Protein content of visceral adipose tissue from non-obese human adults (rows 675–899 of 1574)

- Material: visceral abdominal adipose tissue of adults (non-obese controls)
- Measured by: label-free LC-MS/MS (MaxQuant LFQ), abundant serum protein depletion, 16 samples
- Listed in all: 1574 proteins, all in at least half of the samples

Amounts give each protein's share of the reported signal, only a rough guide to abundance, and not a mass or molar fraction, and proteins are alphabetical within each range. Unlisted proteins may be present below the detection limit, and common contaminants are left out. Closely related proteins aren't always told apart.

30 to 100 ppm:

| gene name | protein id | protein |
| --- | --- | --- |
| AAMDC | Q9H7C9 | Mth938 domain-containing protein |
| ABHD10 | Q9NUJ1 | Palmitoyl-protein thioesterase ABHD10, mitochondrial |
| ABHD5 | Q8WTS1 | 1-acylglycerol-3-phosphate O-acyltransferase ABHD5 |
| ABI3BP | Q7Z7G0 | Target of Nesh-SH3 |
| ACP1 | P24666 | Low molecular weight phosphotyrosine protein phosphatase |
| ACSF2 | Q96CM8 | Medium-chain acyl-CoA ligase ACSF2, mitochondrial |
| ACSS2 | Q9NR19 | Acetyl-coenzyme A synthetase, cytoplasmic |
| ACTR2 | P61160 | Actin-related protein 2 |
| ADD3 | Q9UEY8 | Gamma-adducin |
| ADK | P55263 | Adenosine kinase |
| ALYREF | Q86V81 | THO complex subunit 4 |
| ANXA11 | P50995 | Annexin A11 |
| APOC1 | P02654 | Apolipoprotein C-I |
| ARL6IP5 | O75915 | PRA1 family protein 3 |
| ARPC1B | O15143 | Actin-related protein 2/3 complex subunit 1B |
| ARPC2 | O15144 | Actin-related protein 2/3 complex subunit 2 |
| ARPC3 | O15145 | Actin-related protein 2/3 complex subunit 3 |
| ARPC4 | P59998 | Actin-related protein 2/3 complex subunit 4 |
| ARPC5 | O15511 | Actin-related protein 2/3 complex subunit 5 |
| ASAH1 | Q13510 | Acid ceramidase |
| ASPN | Q9BXN1 | Asporin |
| ATL3 | Q6DD88 | Atlastin-3 |
| ATOX1 | O00244 | Copper transport protein ATOX1 |
| ATP2B4 | P23634 | Plasma membrane calcium-transporting ATPase 4 |
| ATP5F1C | P36542 | ATP synthase F(1) complex subunit gamma, mitochondrial |
| ATP5PB | P24539 | ATP synthase peripheral stalk subunit b, mitochondrial |
| ATP6V1A | P38606 | V-type proton ATPase catalytic subunit A |
| BCAM | P50895 | Basal cell adhesion molecule |
| BLMH | Q13867 | Bleomycin hydrolase |
| BLVRA | P53004 | Biliverdin reductase A |
| C11orf54 | Q9H0W9 | Ester hydrolase C11orf54 |
| C1QBP | Q07021 | Complement component 1 Q subcomponent-binding protein, mitochondrial |
| C1R | P00736 | Complement C1r subcomponent |
| C2 | P06681 | Complement C2 |
| C6 | P13671 | Complement component C6 |
| C8A | P07357 | Complement component C8 alpha chain |
| CAND1 | Q86VP6 | Cullin-associated NEDD8-dissociated protein 1 |
| CAP2 | P40123 | Adenylyl cyclase-associated protein 2 |
| CAPZA2 | P47755 | F-actin-capping protein subunit alpha-2 |
| CCT3 | P49368 | T-complex protein 1 subunit gamma |
| CCT6A | P40227 | T-complex protein 1 subunit zeta |
| CCT7 | Q99832 | T-complex protein 1 subunit eta |
| CD34 | P28906 | Hematopoietic progenitor cell antigen CD34 |
| CD44 | P16070 | CD44 antigen |
| CFL2 | Q9Y281 | Cofilin-2 |
| CKAP4 | Q07065 | Cytoskeleton-associated protein 4 |
| CKM | P06732 | Creatine kinase M-type |
| CLIC5 | Q9NZA1 | Chloride intracellular channel protein 5 |
| CLTA | P09496 | Clathrin light chain A |
| CLTB | P09497 | Clathrin light chain B |
| CNBP | P62633 | CCHC-type zinc finger nucleic acid binding protein |
| CNRIP1 | Q96F85 | CB1 cannabinoid receptor-interacting protein 1 |
| COMT | P21964 | Catechol O-methyltransferase |
| CORO1C | Q9ULV4 | Coronin-1C |
| COTL1 | Q14019 | Coactosin-like protein |
| COX4I1 | P13073 | Cytochrome c oxidase subunit 4 isoform 1, mitochondrial |
| CPN2 | P22792 | Carboxypeptidase N subunit 2 |
| CPNE1 | Q99829 | Copine-1 |
| CPPED1 | Q9BRF8 | Serine/threonine-protein phosphatase CPPED1 |
| CRYL1 | Q9Y2S2 | Lambda-crystallin homolog |
| CTNNB1 | P35222 | Catenin beta-1 |
| CTNND1 | O60716 | Catenin delta-1 |
| CUTA | O60888 | Protein CutA |
| CYC1 | P08574 | Cytochrome c1, heme protein, mitochondrial |
| CYRIB | Q9NUQ9 | CYFIP-related Rac1 interactor B |
| DDAH1 | O94760 | N(G),N(G)-dimethylarginine dimethylaminohydrolase 1 |
| DNPH1 | O43598 | 5-hydroxymethyl-dUMP N-hydrolase |
| DPP3 | Q9NY33 | Dipeptidyl peptidase 3 |
| DPT | Q07507 | Dermatopontin |
| DYNLRB1/DYNLRB2 | Q9NP97 | Dynein light chain roadblock-type 1 |
| ECI1 | P42126 | Enoyl-CoA delta isomerase 1, mitochondrial |
| EEA1 | Q15075 | Early endosome antigen 1 |
| EEF1D | P29692 | Elongation factor 1-delta |
| EHD1 | Q9H4M9 | EH domain-containing protein 1 |
| EIF6 | P56537 | Eukaryotic translation initiation factor 6 |
| ELOB | Q15370 | Elongin-B |
| EPB41 | P11171 | Protein 4.1 |
| ERAP1 | Q9NZ08 | Endoplasmic reticulum aminopeptidase 1 |
| ETFDH | Q16134 | Electron transfer flavoprotein-ubiquinone oxidoreductase, mitochondrial |
| FBLN1 | P23142 | Fibulin-1 |
| FBLN2 | P98095 | Fibulin-2 |
| FGG | P02679 | Fibrinogen gamma chain |
| FKBP2 | P26885 | Peptidyl-prolyl cis-trans isomerase FKBP2 |
| FKBP3 | Q00688 | Peptidyl-prolyl cis-trans isomerase FKBP3 |
| FNTA | P49354 | Protein farnesyltransferase/geranylgeranyltransferase type-1 subunit alpha |
| FUBP1 | Q96AE4 | Far upstream element-binding protein 1 |
| GAA | P10253 | Lysosomal alpha-glucosidase |
| GCSH | P23434 | Glycine cleavage system H protein, mitochondrial |
| GET3 | O43681 | ATPase GET3 |
| GFUS | Q13630 | GDP-L-fucose synthase |
| GGCT | O75223 | Gamma-glutamylcyclotransferase |
| GMFB | P60983 | Glia maturation factor beta |
| GMPR2 | Q9P2T1 | GMP reductase 2 |
| GNAQ | P50148 | Guanine nucleotide-binding protein G(q) subunit alpha |
| GNPDA2 | Q8TDQ7 | Glucosamine-6-phosphate deaminase 2 |
| GRB2 | P62993 | Growth factor receptor-bound protein 2 |
| GSS | P48637 | Glutathione synthetase |
| GSTZ1 | O43708 | Maleylacetoacetate isomerase |
| HDHD2 | Q9H0R4 | Haloacid dehalogenase-like hydrolase domain-containing protein 2 |
| HEXB | P07686 | Beta-hexosaminidase subunit beta |
| HLA-A | P04439 | HLA class I histocompatibility antigen, A alpha chain |
| HNRNPA0 | Q13151 | Heterogeneous nuclear ribonucleoprotein A0 |
| HNRNPF | P52597 | Heterogeneous nuclear ribonucleoprotein F |
| HPRT1 | P00492 | Hypoxanthine-guanine phosphoribosyltransferase |
| HSDL2 | Q6YN16 | Hydroxysteroid dehydrogenase-like protein 2 |
| HYI | Q5T013 | Putative hydroxypyruvate isomerase |
| IAH1 | Q2TAA2 | Isoamyl acetate-hydrolyzing esterase 1 homolog |
| IARS2 | Q9NSE4 | Isoleucine--tRNA ligase, mitochondrial |
| IDH2 | P48735 | Isocitrate dehydrogenase [NADP], mitochondrial |
| IDH3A | P50213 | Isocitrate dehydrogenase [NAD] subunit alpha, mitochondrial |
| IFI30 | P13284 | Gamma-interferon-inducible lysosomal thiol reductase |
| IPO5 | O00410 | Importin-5 |
| ITGA1 | P56199 | Integrin alpha-1 |
| KRT7 | P08729 | Keratin, type II cytoskeletal 7 |
| KTN1 | Q86UP2 | Kinectin |
| LANCL1 | O43813 | Glutathione S-transferase LANCL1 |
| LGALS3BP | Q08380 | Galectin-3-binding protein |
| LHPP | Q9H008 | Phospholysine phosphohistidine inorganic pyrophosphate phosphatase |
| MAP1B | P46821 | Microtubule-associated protein 1B |
| MAPK3 | P27361 | Mitogen-activated protein kinase 3 |
| MARCKS | P29966 | Myristoylated alanine-rich C-kinase substrate |
| MAT2A | P31153 | S-adenosylmethionine synthase isoform type-2 |
| MGST3 | O14880 | Glutathione S-transferase 3, mitochondrial |
| MSLN | Q13421 | Mesothelin |
| MVP | Q14764 | Major vault protein |
| MYL1 | P05976 | Myosin light chain 1/3, skeletal muscle isoform |
| MYLK | Q15746 | Myosin light chain kinase, smooth muscle |
| NACA | E9PAV3 | Nascent polypeptide-associated complex subunit alpha, muscle-specific form |
| NAP1L1 | P55209 | Nucleosome assembly protein 1-like 1 |
| NAPA | P54920 | Alpha-soluble NSF attachment protein |
| NDUFAB1 | O14561 | Acyl carrier protein, mitochondrial |
| NEDD8 | Q15843 | Ubiquitin-like protein NEDD8 |
| NES | P48681 | Nestin |
| NIF3L1 | Q9GZT8 | NIF3-like protein 1 |
| NIPSNAP3B | Q9BS92 | Protein NipSnap homolog 3B |
| NME1 | P15531 | Nucleoside diphosphate kinase A |
| NOL3 | O60936 | Nucleolar protein 3 |
| NSFL1C | Q9UNZ2 | NSFL1 cofactor p47 |
| OLA1 | Q9NTK5 | Obg-like ATPase 1 |
| OLFML1 | Q6UWY5 | Olfactomedin-like protein 1 |
| PABPC1 | P11940 | Polyadenylate-binding protein 1 |
| PAFAH1B3 | Q15102 | Platelet-activating factor acetylhydrolase IB subunit alpha1 |
| PALMD | Q9NP74 | Palmdelphin |
| PCBP2 | Q15366 | Poly(rC)-binding protein 2 |
| PCCA | P05165 | Propionyl-CoA carboxylase alpha chain, mitochondrial |
| PDCD5 | O14737 | Programmed cell death protein 5 |
| PDCD6IP | Q8WUM4 | Programmed cell death 6-interacting protein |
| PDGFRB | P09619 | Platelet-derived growth factor receptor beta |
| PEX19 | P40855 | Peroxisomal biogenesis factor 19 |
| PFKL | P17858 | ATP-dependent 6-phosphofructokinase, liver type |
| PGRMC2 | O15173 | Membrane-associated progesterone receptor component 2 |
| PHB2 | Q99623 | Prohibitin-2 |
| PIN1 | Q13526 | Peptidyl-prolyl cis-trans isomerase NIMA-interacting 1 |
| PML | P29590 | Protein PML |
| PPIF | P30405 | Peptidyl-prolyl cis-trans isomerase F, mitochondrial |
| PPL | O60437 | Periplakin |
| PPP1R7 | Q15435 | Protein phosphatase 1 regulatory subunit 7 |
| PRDX4 | Q13162 | Peroxiredoxin-4 |
| PREP | P48147 | Prolyl endopeptidase |
| PRKACA/PRKACB | P17612 | cAMP-dependent protein kinase catalytic subunit alpha |
| PRPS1/PRPS2/PRPS1L1 | P60891 | Ribose-phosphate pyrophosphokinase 1 |
| PSMB9 | P28065 | Proteasome subunit beta type-9 |
| PSMD1 | Q99460 | 26S proteasome non-ATPase regulatory subunit 1 |
| PSMD2 | Q13200 | 26S proteasome non-ATPase regulatory subunit 2 |
| PSMD9 | O00233 | 26S proteasome non-ATPase regulatory subunit 9 |
| PTPA | Q15257 | Serine/threonine-protein phosphatase 2A activator |
| PURA | Q00577 | Transcriptional activator protein Pur-alpha |
| RAB1B | Q9H0U4 | Ras-related protein Rab-1B |
| RAB5C | P51148 | Ras-related protein Rab-5C |
| RAB6A/RAB6B | P20340 | Ras-related protein Rab-6A |
| RBBP4 | Q09028 | Histone-binding protein RBBP4 |
| RBMX | P38159 | RNA-binding motif protein, X chromosome |
| RBP7 | Q96R05 | Retinoid-binding protein 7 |
| RIDA | P52758 | 2-iminobutanoate/2-iminopropanoate deaminase |
| RPL30 | P62888 | Large ribosomal subunit protein eL30 |
| RPL5 | P46777 | Large ribosomal subunit protein uL18 |
| RPL7A | P62424 | Large ribosomal subunit protein eL8 |
| RPN1 | P04843 | Dolichyl-diphosphooligosaccharide--protein glycosyltransferase subunit 1 |
| RPS19 | P39019 | Small ribosomal subunit protein eS19 |
| RPS3 | P23396 | Small ribosomal subunit protein uS3 |
| RRBP1 | Q9P2E9 | Ribosome-binding protein 1 |
| RTN1 | Q16799 | Reticulon-1 |
| SARS1 | P49591 | Serine--tRNA ligase, cytoplasmic |
| SCP2 | P22307 | Sterol carrier protein 2 |
| SCRN1 | Q12765 | Secernin-1 |
| SDHB | P21912 | Succinate dehydrogenase [ubiquinone] iron-sulfur subunit, mitochondrial |
| SERPINA7 | P05543 | Thyroxine-binding globulin |
| SH3GLB1 | Q9Y371 | Endophilin-B1 |
| SKP1 | P63208 | S-phase kinase-associated protein 1 |
| SLC25A1 | P53007 | Tricarboxylate transport protein, mitochondrial |
| SLC25A3 | Q00325 | Solute carrier family 25 member 3 |
| SNRPD3 | P62318 | Small nuclear ribonucleoprotein Sm D3 |
| SNX6 | Q9UNH7 | Sorting nexin-6 |
| SPARC | P09486 | SPARC |
| SRSF7 | Q16629 | Serine/arginine-rich splicing factor 7 |
| STMN1 | P16949 | Stathmin |
| STRAP | Q9Y3F4 | Serine-threonine kinase receptor-associated protein |
| STX12 | Q86Y82 | Syntaxin-12 |
| STX7 | O15400 | Syntaxin-7 |
| SUB1 | P53999 | Activated RNA polymerase II transcriptional coactivator p15 |
| SUCLG1 | P53597 | Succinate--CoA ligase [ADP/GDP-forming] subunit alpha, mitochondrial |
| SUGT1 | Q9Y2Z0 | Protein SGT1 homolog |
| SULT1A1/SULT1A2 | P50225 | Sulfotransferase 1A1 |
| TCP1 | P17987 | T-complex protein 1 subunit alpha |
| TF | P02787 | Serotransferrin |
| TMPO | P42167 | Lamina-associated polypeptide 2, isoforms beta/gamma |
| TMT1A | Q9H8H3 | Thiol S-methyltransferase TMT1A |
| TNKS1BP1 | Q9C0C2 | 182 kDa tankyrase-1-binding protein |
| TNXB | P22105 | Tenascin-X |
| TPP1 | O14773 | Tripeptidyl-peptidase 1 |
| TRIM28 | Q13263 | Transcription intermediary factor 1-beta |
| TST | Q16762 | Thiosulfate sulfurtransferase |
| TXNDC17 | Q9BRA2 | Thioredoxin domain-containing protein 17 |
| UBE2L3/UBE2L5 | P68036 | Ubiquitin-conjugating enzyme E2 L3 |
| UCHL3 | P15374 | Ubiquitin carboxyl-terminal hydrolase isozyme L3 |
| UFM1 | P61960 | Ubiquitin-fold modifier 1 |
| UGGT1 | Q9NYU2 | UDP-glucose:glycoprotein glucosyltransferase 1 |
| UQCRB | P14927 | Cytochrome b-c1 complex subunit 7 |
| UQCRFS1/UQCRFS1P1 | P47985 | Cytochrome b-c1 complex subunit Rieske, mitochondrial |
| UQCRH | P07919 | Cytochrome b-c1 complex subunit 6, mitochondrial |
| VAPA | Q9P0L0 | Vesicle-associated membrane protein-associated protein A |
| VCAN | P13611 | Versican core protein |
| XPNPEP1 | Q9NQW7 | Xaa-Pro aminopeptidase 1 |
| XRCC6 | P12956 | X-ray repair cross-complementing protein 6 |
| YAP1 | P46937 | Transcriptional coactivator YAP1 |